XP_005656706.1 (prolargin), Sus scrofa

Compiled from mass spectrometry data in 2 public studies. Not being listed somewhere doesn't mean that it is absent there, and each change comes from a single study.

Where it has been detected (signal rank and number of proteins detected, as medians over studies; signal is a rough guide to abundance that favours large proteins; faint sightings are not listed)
- biceps femoris muscle; no. 320 of 910 (1 study)
- skeletal muscle; no. 500 of 2100 (1 study)
- skeletal muscle (upper arm); no. 780 of 1600 (1 study)
- triceps brachii muscle; no. 610 of 950 (1 study)
- heart; no. 730 of 1300 (2 studies, 450 to 1000)
- skeletal muscle (thigh); no. 1100 of 1700 (1 study)